## PF3D7_1435100 (Ribonuclease H2 subunit B, putative) in Plasmodium falciparum [Q8ILB3]

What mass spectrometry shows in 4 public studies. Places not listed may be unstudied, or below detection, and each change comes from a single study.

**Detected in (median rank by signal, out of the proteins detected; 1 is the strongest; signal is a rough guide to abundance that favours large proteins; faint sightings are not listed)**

- stage V gametocytes: no. 800 of 2300 (1 study)
- cultured cells: no. 1900 of 3900 (2 studies, 1700 to 2200)
- asexual blood stage (Plasmodium falciparum with Homo sapiens): no. 2900 of 5900 (1 study)

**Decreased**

- GID1 knockout vs wild type [Plasmodium falciparum parasites in cultured human red blood cells, whole cell lysate]: 2.8-fold (n=5)
- DPL deletion vs wild type, day 6 [Plasmodium falciparum IGP2 gametocytes in cultured human red blood cells]: 2.3-fold (n=4)
- DPL deletion vs wild type, day 9 [Plasmodium falciparum IGP2 gametocytes in cultured human red blood cells]: 3.8-fold (n=4)
- DPL deletion vs wild type, day 12 [Plasmodium falciparum IGP2 gametocytes in cultured human red blood cells]: 11-fold (n=4)